**Sus scrofa CEP128 (Centrosomal protein 128)**

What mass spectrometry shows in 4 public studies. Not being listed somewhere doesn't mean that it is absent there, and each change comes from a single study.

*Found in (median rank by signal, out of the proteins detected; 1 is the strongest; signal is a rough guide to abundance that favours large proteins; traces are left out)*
ileal contents [#43 of 270 (1 study)]
lung [#1100 of 6100 (1 study)]
pancreatic ductal organoids [#4800 of 8300 (1 study)]
pituitary gland [#4400 of 6400 (1 study)]